**TGS1 (Trimethylguanosine synthase), Homo sapiens**

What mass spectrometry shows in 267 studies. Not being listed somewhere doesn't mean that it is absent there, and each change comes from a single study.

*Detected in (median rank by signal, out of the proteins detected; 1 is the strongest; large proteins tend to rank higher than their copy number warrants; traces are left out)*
AMO-1 cells | rank 98 of 5300 (1 study)
COR-L24 cells | rank 1300 of 8500 (1 study)
KBM-7 cells | rank 1500 of 7500 (1 study)
naive pluripotent stem cells | rank 1200 of 4300 (1 study)
JJN-3 cells | rank 1800 of 8400 (1 study)
LP-1 cells | rank 1800 of 8100 (1 study)
cultured breast cell line | rank 1700 of 6900 (1 study)
OCI-Ly1 cells | rank 2100 of 7900 (1 study)
NALM-6 cells | rank 2300 of 8100 (1 study)
OPM-2 cells | rank 2300 of 8100 (1 study)
IMR-90 cells | rank 2300 of 7500 (1 study)
trophectoderm-like cells | rank 2600 of 8600 (1 study)
KG-1 cells | rank 2300 of 6000 (1 study)
MEL202 R625G-DEG cells | rank 2700 of 7900 (1 study)
K029A cells | rank 2600 of 6600 (1 study)
HL-60 cells | rank 2400 of 5600 (2 studies, 1900 to 2800)
NT2-D1 cells | rank 2300 of 4800 (1 study)
RKO cells | rank 2700 of 6500 (6 studies, 1800 to 3400)
Kasumi-1 cells | rank 2200 of 4200 (1 study)
OVCAR-8 cells | rank 2800 of 6600 (1 study)
cancer cell lines | rank 2800 of 6900 (2 studies, 2300 to 3300)
pluripotent stem cells | rank 2600 of 5600 (1 study)
UM-UC-3 cells | rank 2400 of 5200 (1 study)
AML cells | rank 2700 of 6200 (2 studies, 2600 to 2800)
KG-1a cells | rank 2700 of 6000 (1 study)
NCI-H929 cells | rank 3300 of 8500 (1 study)
QBI-293 cells | rank 3000 of 7000 (1 study)
HFFF2 cells (Homo sapiens with Human betaherpesvirus 5) | rank 3000 of 6800 (1 study)
mesenchymal stem cells | rank 2800 of 6300 (1 study)
NB1 cells | rank 3300 of 8300 (2 studies, 1900 to 4600)
CHLA-266 cells | rank 1900 of 2700 (1 study)
HaCaT cells (Homo sapiens with Human alphaherpesvirus 1) | rank 3000 of 6600 (1 study)
A549 cells (Homo sapiens with Simian adenovirus Y25 with Severe acute respiratory syndrome coronavirus 2) | rank 2900 of 6400 (1 study)
A549 cells | rank 3200 of 7700 (8 studies, middle half 3000 to 4500)
THP-1 cells | rank 3000 of 6400 (3 studies, 2500 to 3300)
A673 cells | rank 3000 of 6300 (1 study)
metastatic pancreatic ductal adenocarcinoma tumor | rank 3100 of 7000 (1 study)
SK-MEL-28 cells | rank 3900 of 11000 (1 study)
low-grade serous ovarian carcinoma cell lines | rank 2900 of 5500 (1 study)
BT-549 cells | rank 3400 of 7500 (1 study)
HAP1 cells | rank 3400 of 7100 (9 studies, middle half 2500 to 3600)
RCC4 cells | rank 3200 of 6300 (1 study)
KYSE-270 cells | rank 3700 of 8300 (1 study)
H1299 cells | rank 3500 of 7500 (2 studies, 3300 to 3800)
MOLT-4 cells | rank 3100 of 5600 (2 studies, 2400 to 3700)
SUM159PT cells | rank 3400 of 6800 (2 studies, 3100 to 3700)
MV4-11 cells | rank 3700 of 8100 (2 studies, 3700 to 3800)
22Rv1 cells | rank 3600 of 7300 (1 study)
NCI-H292 cells | rank 3200 of 6000 (1 study)
urothelial cells (Homo sapiens with BK polyomavirus) | rank 3700 of 7500 (1 study)
A375 cells | rank 3600 of 7000 (4 studies, 3000 to 4000)
HepG2 cells | rank 3900 of 8200 (3 studies, 2300 to 4800)
osteoblasts | rank 3600 of 7100 (1 study)
induced pluripotent stem cells | rank 3800 of 7800 (11 studies, middle half 3500 to 4600)
embryonic stem cells | rank 4200 of 9300 (2 studies, 3500 to 4800)
SH-SY5Y cells | rank 4100 of 8900 (6 studies, 3200 to 5400)
fibroblasts (Homo sapiens with Murine respirovirus) | rank 3700 of 7300 (1 study)
KM12 cells | rank 3600 of 6700 (1 study)
urothelial cells | rank 3800 of 7500 (1 study)
fibroblasts | rank 3800 of 7300 (1 study)
K562 cells | rank 3700 of 7100 (13 studies, middle half 2800 to 4100)
ovarian clear cell carcinoma cells | rank 3500 of 6100 (1 study)
T-ALL cells | rank 3900 of 7500 (1 study)
OVCAR-3 cells | rank 4200 of 8700 (2 studies, 3600 to 4800)
Jurkat cells | rank 3900 of 7600 (6 studies, 2200 to 4800)
NCI-H1568 cells | rank 3800 of 7200 (1 study)
CD4+ T cells | rank 4000 of 7700 (2 studies, 3900 to 4100)
HT-29 cells | rank 4100 of 8300 (4 studies, 3300 to 5200)
1321N1 cells | rank 4700 of 11000 (1 study)
HT-1080 cells | rank 4100 of 8200 (3 studies, 2900 to 4600)
lymphoma cell lines | rank 4400 of 9100 (1 study)
U2OS cells | rank 4100 of 8000 (5 studies, 3800 to 4900)
cancer-associated fibroblasts | rank 3700 of 6400 (1 study)
NCI-H660 cells | rank 4500 of 9500 (1 study)
pelvis bone marrow | rank 3500 of 5500 (1 study)
A375R cells | rank 3500 of 5600 (1 study)
embryoid bodies | rank 4000 of 7200 (1 study)
H460 cells | rank 3800 of 6500 (1 study)
colorectal cancer organoids | rank 3700 of 6200 (1 study)
U-937 cells | rank 3800 of 6500 (2 studies, 3600 to 4100)
osteosarcoma cells | rank 4000 of 7100 (1 study)
foreskin fibroblasts | rank 4500 of 9000 (1 study)
OV81.2 cells | rank 4100 of 7200 (1 study)
DLD-1 cells | rank 4600 of 9300 (2 studies, 3600 to 5700)
SNU-C5 cells (Homo sapiens with Escherichia coli) | rank 4600 of 9100 (1 study)
HFFF2 cells | rank 3900 of 6700 (1 study)
HCCLM3 cells | rank 3700 of 5800 (1 study)
SNU-C5 cells | rank 4300 of 8000 (1 study)
LS180 cells | rank 5100 of 11000 (1 study)
HCT116 cells | rank 4100 of 7200 (9 studies, middle half 3800 to 4400)
iPSC-derived cardiomyocytes | rank 5200 of 11000 (1 study)
retinal pigment epithelium | rank 4200 of 7100 (1 study)
MIA PaCa-2 cells | rank 4100 of 6900 (4 studies, 3100 to 4800)
kidney tubular epithelial cells | rank 4800 of 9200 (1 study)
SK-N-BE(2) cells (Homo sapiens with Human alphaherpesvirus 3) | rank 3700 of 5600 (1 study)
Merkel cell carcinoma xenograft tumor (Homo sapiens with Mus musculus) | rank 5200 of 11000 (1 study)
A431 cells | rank 4500 of 8000 (2 studies, 4200 to 4800)
KM12L4a cells | rank 3800 of 5600 (1 study)
MEG-01 cells | rank 4400 of 7400 (1 study)
VCaP cells | rank 4300 of 7100 (1 study)
HEK293T cells | rank 4400 of 7300 (13 studies, middle half 3700 to 4600)
THP-1 macrophages | rank 4100 of 6300 (2 studies, 3500 to 4700)
TEX cells | rank 4200 of 6800 (1 study)
hESC-derived organoids | rank 4400 of 7200 (1 study)
H441 cells | rank 4600 of 7700 (2 studies, 4500 to 4600)
colon cancer cells | rank 4000 of 6100 (1 study)
HaCaT cells | rank 4700 of 8400 (3 studies, 3000 to 4800)
LM2 cells | rank 4500 of 7400 (1 study)
HFFF-TERT fibroblasts (Homo sapiens with Human betaherpesvirus 5) | rank 4300 of 7000 (2 studies, 4300 to 4400)
MCF7 cells | rank 4700 of 8000 (3 studies, 4600 to 4800)
mesangial cells | rank 4300 of 6800 (1 study)
MelJuSo cells | rank 4300 of 6700 (1 study)
SW1463 cells | rank 4900 of 8600 (1 study)
Ramos cells | rank 4300 of 6800 (1 study)
GSC456 glioblastoma stem cells | rank 4400 of 7000 (1 study)
A2780 cells | rank 4600 of 7600 (2 studies, 3700 to 5400)
OV231 cells | rank 4500 of 7200 (1 study)
HEK293 cells | rank 4500 of 7100 (16 studies, middle half 3600 to 4800)
colon organoids | rank 4600 of 7500 (1 study)
DAOY cells | rank 4500 of 7000 (1 study)
D283 Med cells | rank 5300 of 9600 (1 study)
A-498 cells | rank 4600 of 7400 (1 study)
bone marrow mesenchymal stem cells | rank 4500 of 7100 (1 study)
THP-1 macrophages (Homo sapiens with Vaccinia virus) | rank 4600 of 7200 (1 study)
LNCaP AI cells | rank 4500 of 6700 (1 study)
MM.1S cells | rank 4400 of 6400 (4 studies, 170 to 5300)
Flp-In T-REx 293 cells | rank 5000 of 8300 (1 study)
SK-MEL-2 cells | rank 4400 of 6600 (1 study)
SW620 cells | rank 4900 of 7900 (1 study)
fibroblasts (Homo sapiens with human cytomegalovirus) | rank 4500 of 6600 (1 study)
TIG-3 cells | rank 4500 of 6700 (1 study)
SW480 cells | rank 4900 of 7900 (3 studies, 3100 to 5700)
LPS141 cells | rank 5100 of 8200 (1 study)
renal proximal tubular epithelial cells | rank 4800 of 7500 (1 study)
EBC-1 cells | rank 4700 of 7100 (1 study)
HFFF-TERT fibroblasts (Homo sapiens with human cytomegalovirus) | rank 4800 of 7300 (1 study)
LS1034 cells | rank 5000 of 7900 (1 study)
U-87 MG cells | rank 4800 of 7400 (1 study)
SU.86.86 cells | rank 5000 of 7900 (1 study)
transplanted colon organoids | rank 4600 of 6700 (1 study)
prostate cancer organoids | rank 4700 of 7100 (1 study)
melanoma cells | rank 4800 of 7400 (1 study)
SEM cells | rank 5100 of 8100 (1 study)
MD55A3 cells | rank 4900 of 7700 (1 study)
renal proximal tubular epithelial cells (Homo sapiens with BK polyomavirus) | rank 4900 of 7500 (1 study)
neural progenitor cells | rank 4900 of 7500 (2 studies, 4800 to 5000)
BE(2)-C cells | rank 4900 of 7400 (1 study)
NCI-H2030 cells | rank 5100 of 7900 (1 study)
293T cells (Homo sapiens with Severe acute respiratory syndrome coronavirus 2) | rank 5000 of 7600 (1 study)
Flp-In 293 cells | rank 5000 of 7700 (1 study)
giant cell tumor of bone cells | rank 4800 of 7000 (1 study)
PANC-1 cells | rank 5100 of 7800 (3 studies, 4400 to 6000)
SK-MEL-147 cells | rank 5100 of 8000 (1 study)
MDA-MB-231 cells | rank 5600 of 9500 (2 studies, 5200 to 6000)
293T cells | rank 5000 of 7600 (1 study)
prostate cancer cells | rank 5700 of 9600 (1 study)
placenta barrier model | rank 4900 of 7200 (1 study)
LNCaP cells | rank 5500 of 8800 (1 study)
iPSC-derived macrophages | rank 5000 of 7200 (2 studies, 3600 to 6400)
PSN1 cells | rank 5600 of 8900 (1 study)
Huh7 cells | rank 6100 of 10000 (2 studies, 6000 to 6100)
Ewing sarcoma cells | rank 5100 of 7300 (1 study)
cultured cancer cells | rank 5500 of 8300 (1 study)
HMC3 cells | rank 5400 of 8100 (2 studies, 5300 to 5500)
MDA-MB-468 cells | rank 6400 of 11000 (1 study)
mobilized peripheral blood CD34+ cells | rank 5600 of 8300 (1 study)
BT-20 cells | rank 5600 of 8100 (1 study)
T-REx-293 cells | rank 5900 of 8900 (1 study)

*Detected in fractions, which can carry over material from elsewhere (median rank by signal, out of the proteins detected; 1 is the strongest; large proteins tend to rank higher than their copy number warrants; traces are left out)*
AMO-1 cells, cell surface | rank 180 of 3400 (1 study)
MM.1S cells, cell surface | rank 180 of 2900 (1 study)

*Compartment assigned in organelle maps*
cytosol, including cytoskeleton | HCC827 cells, NCI-H322 cells, U251 cells
cytosol | U2OS cells, HEK293 cells

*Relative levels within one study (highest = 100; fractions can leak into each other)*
RKO cells 100, induced pluripotent stem cells 82, HT-29 cells 31
KG-1 cells 100, KG-1a cells 75, MM1 cells 29, U-937 cells 27, down to Mono-Mac-6 cells 4
COR-L24 cells 100, KYSE-270 cells 19, SU.86.86 cells 8, TT cells 1
induced pluripotent stem cells 100, HUVEC 27, iPSC-derived endothelial cells 19
HEK293T cells 100, HCT116 cells 86, U2OS cells 59, RPE1 cells 49
RKO cells 100, HEK293 cells 19, K562 cells 19, Jurkat cells 18, down to HepG2 cells 4

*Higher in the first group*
primary B cells isolated from human peripheral blood and cultured | EBV infection (2 days) vs uninfected | 1.9× (n=3)
primary B cells isolated from human peripheral blood and cultured | EBV infection (4 days) vs uninfected | 1.5× (n=3)
primary B cells isolated from human peripheral blood and cultured | EBV infection (7 days) vs uninfected | 1.4× (n=3)
human induced pluripotent stem cells 201B7 vs human dermal fibroblasts HDF1388 in culture | iPSC 201B7 vs parental dermal fibroblasts | 6× (n=3)
human K029A melanoma cells | chronic BRAF-inhibitor resistant vs parental, both DMSO-treated | 1.5× (n=3)
human K029A melanoma cells | pitavastatin plus GGPP vs pitavastatin alone, in BRAF-inhibitor resistant cells | 1.3× (n=3)
human MIA PaCa-2 pancreatic cancer cells | hydroxychloroquine vs water control | quantified only in HCQ (n=3)
human induced pluripotent stem cell-derived retinal pigment epithelium monolayers | 48 h after enzymatic dissociation vs undissociated monolayer | 1.4× (n=3)
human SH-SY5Y neuroblastoma cells | retinoic acid in 10% FBS for 6 days vs undifferentiated | 2.1× (n=3)
human SH-SY5Y neuroblastoma cells | retinoic acid in 3% FBS for 6 days vs undifferentiated | 2.9× (n=3)
human SK-N-BE2 neuroblastoma cells | VZV infection (48 h) vs uninfected | 1.8× (n=12)
PMA-differentiated human THP-1 macrophages | MVA infection with cytosine arabinoside (12 h) vs mock-infected (12 h) | 1.3× (n=2)
human WERI-RB1 retinoblastoma cells | etoposide-resistant WERI-ETOR vs parental WERI-RB1 | 2.7× (n=5)

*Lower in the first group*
human acute myeloid leukaemia cells | TGS1 knockdown vs control shRNA | 3.6× (n=3)
embryoid bodies differentiated from human HS980 embryonic stem cells vs human HS980 embryonic stem cells | embryoid body differentiation vs undifferentiated stem cells | 1.5× (n=3)
human HEK293T cells | chronic heat stress 39 °C for 4 days vs 37 °C, wild type | 1.7× (n=3)
CD34-positive hematopoietic stem cells from mobilized peripheral blood of healthy donors, expanded in vitro | 14 days on 2D polystyrene vs day 0 | 1.8× (n=4)
CD34-positive hematopoietic stem cells from mobilized peripheral blood of healthy donors, expanded in vitro | 14 days on 3D PDMS scaffolds vs day 0 | 1.8× (n=4)
human HT-1080 cells | PSTK knockout vs wild type, both treated with BSO | 1.5× (n=5)
NP-40-insoluble fraction of human IMR90 lung fibroblasts | replicative senescent vs proliferative | 1.5× (n=4)
induced hepatocytes differentiated from human iPSCs in culture vs human induced pluripotent stem cells | induced hepatocytes vs iPSCs, both control | quantified only in iPSC control (n=5)
human hiPSC-derived Ngn2-induced neurons vs human hiPSCs | Ngn2-induced neurons (18 days) vs hiPSCs | 5× (n=2)
H9 human embryonic stem cells differentiating into induced neurons by NGN2 induction | day 4 vs day 0 of neuronal differentiation | 1.3× (n=2)
H9 human embryonic stem cells differentiating into induced neurons by NGN2 induction | day 6 vs day 0 of neuronal differentiation | 1.6× (n=2)
H9 human embryonic stem cells differentiating into induced neurons by NGN2 induction | day 8 vs day 0 of neuronal differentiation | 1.9× (n=2)
H9 human embryonic stem cells differentiating into induced neurons by NGN2 induction | day 10 vs day 0 of neuronal differentiation | 1.9× (n=2)
H9 human embryonic stem cells differentiating into induced neurons by NGN2 induction | day 12 vs day 0 of neuronal differentiation | 1.9× (n=2)
human iPSC-derived cells carrying doxycycline-inducible NGN2, cultured feeder-free | day 7 of neuronal induction vs undifferentiated iPSCs | 2.7× (n=3)
human iPSC-derived cells carrying doxycycline-inducible NGN2, cultured feeder-free | day 14 of neuronal induction vs undifferentiated iPSCs | 2.8× (n=3)
human iPSC-derived endothelial cells vs human induced pluripotent stem cells | iPSC-derived endothelial cells (day 21) vs undifferentiated iPSCs | 4.4× (n=3)
human induced pluripotent stem cells differentiated into keratinocytes in culture | day 17 of differentiation vs day 0 | 3× (n=5)
human KOLF2.1J iPSCs differentiated into neurons in culture | day 3 of neuronal differentiation vs undifferentiated iPSCs | 1.5× (n=5)
human KOLF2.1J iPSCs differentiated into neurons in culture | day 7 of neuronal differentiation vs undifferentiated iPSCs | 3.9× (n=5)
human KOLF2.1J iPSCs differentiated into neurons in culture | day 10 of neuronal differentiation vs undifferentiated iPSCs | 4.8× (n=5)
human KOLF2.1J iPSCs differentiated into neurons in culture | day 14 of neuronal differentiation vs undifferentiated iPSCs | 5.5× (n=5); this study has 2 more such comparisons
human NGN3-inducible iPSC-derived neurons (NGN3m line) differentiated in culture | day 5 vs day 0 of doxycycline-induced NGN3 differentiation | quantified only in Day 0 (n=3)
human Ff-I01 iPSCs differentiated into hepatocyte-like cells in 2D culture | day 4 of differentiation vs day 0 iPSCs | 1.7× (n=2)
human Ff-I01 iPSCs differentiated into hepatocyte-like cells in 2D culture | day 7 of differentiation vs day 0 iPSCs | 2.6× (n=3)
human Ff-I01 iPSCs differentiated into hepatocyte-like cells in 2D culture | day 9 of differentiation vs day 0 iPSCs | 2.7× (n=3)
human Ff-I01 iPSCs differentiated into hepatocyte-like cells in 2D culture | day 11 of differentiation vs day 0 iPSCs | 3.7× (n=3); this study has 3 more such comparisons
human K029A melanoma cells | pitavastatin (24 h) vs DMSO, in BRAF-inhibitor resistant cells | 1.3× (n=3)
human LNCaP cells grown in charcoal-stripped serum medium | 10 nM R1881 vs ethanol vehicle | 2× (n=3)
human LUHMES cells differentiated towards neurons in culture | day 15 of differentiation vs day 0, wild type | 2.2× (n=3)
human MCF10A cells | TGF-β1 (10 days) vs untreated | 1.6× (n=2)
human MDA-MB-231 triple-negative breast cancer cells | cisplatin-resistant vs cisplatin-sensitive | 1.5× (n=3)
human MDA-MB-231 breast cancer cells | palbociclib (7 days) vs DMSO, in serum-containing medium | 1.8× (n=2)
human MDA-MB-231 breast cancer cells | palbociclib (7 days) vs DMSO, serum-free medium for the last 24 h | 1.5× (n=3)
human MDA-MB-231 triple-negative breast cancer cells | radioresistant vs parental (radiosensitive) | 1.8× (n=3)
human PANC-1 pancreatic cancer cells | RMC-7977 (168 h) vs DMSO | 1.6× (n=3)
human PaTu-8902 pancreatic cancer cells | 500 nM brequinar (7 days) vs DMSO | 1.7× (n=3)
human PaTu-8902 pancreatic cancer cells | 5 uM brequinar (7 days) vs DMSO | 1.6× (n=3)
human PaTu-8988T pancreatic cancer cells | 5 uM brequinar (24 h) vs DMSO | 1.8× (n=3)
human ReNcell neural stem cells differentiated into neurons | day 3 vs day 0 of neuronal induction, 2D culture | 1.8× (n=2)
human ReNcell neural stem cells differentiated into neurons | day 8 vs day 0 of neuronal induction, 2D culture | 1.8× (n=2)
human ReNcell neural stem cells differentiated into neurons | day 18 vs day 0 of neuronal induction, 2D culture | 1.9× (n=2)
human naive pluripotent stem cells differentiated in 2D culture toward trophectoderm | 2% DMSO vs N2B27 medium without DMSO | 1.9×
human U251 glioblastoma cells under continuous temozolomide treatment | temozolomide for 3 days vs untreated | 1.5× (n=5)
human U251 glioblastoma cells under continuous temozolomide treatment | temozolomide for 6 days vs untreated | 1.7× (n=5)

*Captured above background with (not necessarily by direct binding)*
streptavidin pull-downs of biotinylated proteins from human cells with doxycycline-inducible TurboID fusions | RAF1 catalytic domain-TurboID vs GFP-TurboID, both in full medium | 2.3× (n=3)
Strep affinity pull-downs from human HEK293T cells | TwinStrep-AMPK alpha1 pull-down vs vector control pull-down | 8.3× (n=3)
Strep-Tactin pull-downs from human HEK293T cell lysate | H1.2 pull-down vs empty beads | quantified only in H1.2 (n=3)
streptavidin pull-downs of biotinylated proteins from human HEK293T cells expressing BirA fusions | BirA-SMN vs BirA alone | 7.5× (n=3)
BioID streptavidin pull-downs from human HEK293T cells | TRMT112-BirA* pull-down vs eGFP-BirA* | quantified only in TRMT112 WT (n=5)
anti-HA pull-downs from human SH-SY5Y neuroblastoma cell lysates | HA-Ub-PA probe pull-down vs no-probe control | quantified only in probe, DMSO (n=2)

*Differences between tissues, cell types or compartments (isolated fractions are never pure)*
Homo sapiens CD4+ T cells | nucleus vs cytosol, resting cells | 1.7× lower (n=3)
Homo sapiens CD4+ T cells | membrane/organelle fraction vs cytosol, resting cells | 1.7× lower (n=3)
Homo sapiens | fibroblasts vs iPSCs | 2.8× lower (n=3)
Homo sapiens | foreskin fibroblasts vs H9 embryonic stem cells | 1.5× lower (n=3)
Homo sapiens | HT-29 cells vs iPSCs | 2.5× lower (n=3)
Homo sapiens | HUVECs vs iPSCs | 3.5× lower (n=3)

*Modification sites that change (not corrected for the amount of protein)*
S189 phosphorylation (Q96RS0): human BL-2 Burkitt lymphoma cells | 30 min anti-IgM stimulation vs unstimulated, both with DMSO solvent | 1.5× higher (n=2)
S298 phosphorylation (Q96RS0): human BL-2 Burkitt lymphoma cells | 30 min anti-IgM stimulation vs unstimulated, both with DMSO solvent | 1.3× higher (n=2)
S298 phosphorylation (Q96RS0): human cardiac myocytes (HCM) in culture | 10% serum (10 min) vs untreated | 1.8× higher (n=4)
S392 phosphorylation (Q96RS0): human PANC-1 pancreatic carcinoma cells | vvDD-IL2 vaccinia virus infection vs mock | 4.8× higher (n=4)
S412 phosphorylation (Q96RS0): human 59M ovarian cancer cells | CT45 siRNA vs control siRNA, untreated | 2.9× higher (n=4)
S412 phosphorylation (Q96RS0): human pluripotent stem cells differentiating into cerebral organoids | 8 days vs 0 min of differentiation | 1.4× lower (n=4)
S412 phosphorylation (Q96RS0): human SW837 colorectal cancer cells | MRTX1257 (72 h) vs DMSO | 1.9× higher (n=4)
S438 phosphorylation (Q96RS0): human retinal pigment epithelial cells | USP7 inhibitor (2 h) vs untreated | 2.3× higher (n=3)
S438 phosphorylation (Q96RS0): human retinal pigment epithelial cells | USP7 inhibitor (4 h) vs untreated | 3× higher (n=2)
S438 phosphorylation (Q96RS0): human retinal pigment epithelial cells | okadaic acid vs untreated | 1.6× higher (n=3)
S445 phosphorylation (Q96RS0): human retinal pigment epithelial cells | USP7 inhibitor (2 h) vs untreated | 2.7× higher (n=3)
S445 phosphorylation (Q96RS0): human retinal pigment epithelial cells | USP7 inhibitor (4 h) vs untreated | 3.6× higher (n=2)
S445 phosphorylation (Q96RS0): human retinal pigment epithelial cells | okadaic acid vs untreated | 1.4× higher (n=3)
S578 phosphorylation (Q96RS0): human MIA PaCa-2 pancreatic cancer cells | MRTX1257 (24 h) vs DMSO | 1.3× lower (n=4)
S85 phosphorylation (Q96RS0): human RPE-1 retinal pigment epithelial cells | DYRK1A(WT)-SFB overexpression vs parental | 1.6× lower (n=4)
S85 phosphorylation (Q96RS0): human RPE-1 retinal pigment epithelial cells | kinase-dead DYRK1A(K188R)-SFB vs wild-type DYRK1A-SFB overexpression | 1.4× higher (n=4)
S85 and/or S89 phosphorylation (Q96RS0): human retinal pigment epithelial cells | okadaic acid vs untreated | 1.8× higher (n=3)
S89 phosphorylation (Q96RS0): human RPE1 epithelial cells | DYRK1B-SFB overexpression (doxycycline, 36 h) vs DYRK1B control line | 1.8× lower (n=2)
S89 phosphorylation (Q96RS0): human RPE-1 retinal pigment epithelial cells | DYRK1A(WT)-SFB overexpression vs parental | 1.4× lower (n=4)
S89 phosphorylation (Q96RS0): human WTC11 induced pluripotent stem cells in pluripotency medium | hypertonic shock for 5 min vs untreated control | 3.3× lower (n=4)
S96 phosphorylation (Q96RS0): human cardiac myocytes (HCM) in culture | 10% serum (10 min) vs untreated | 1.6× higher (n=4)
S96 phosphorylation (Q96RS0): human HaCaT cells | 10% serum (10 min) vs untreated | 3.2× higher (n=4)
T187 phosphorylation (Q96RS0): human BL-2 Burkitt lymphoma cells | 30 min anti-IgM stimulation vs unstimulated, both with DMSO solvent | 2.1× higher (n=2)
T187 phosphorylation (Q96RS0): human cardiac myocytes (HCM) in culture | 10% serum (10 min) vs untreated | 7.2× higher (n=4)
Y39 phosphotyrosine (Q96RS0): human TMD8 lymphoma cells expressing BTK | BTK L528W vs wild-type BTK, both DMSO-treated | 1.9× lower (n=2)
Y39 phosphotyrosine (Q96RS0): human TMD8 lymphoma cells expressing BTK | pirtobrutinib vs DMSO in wild-type BTK cells | 2.3× lower (n=2)
Y39 phosphotyrosine (Q96RS0): human TMD8 lymphoma cells expressing BTK | pirtobrutinib vs DMSO in BTK L528W cells | 2.7× lower (n=3)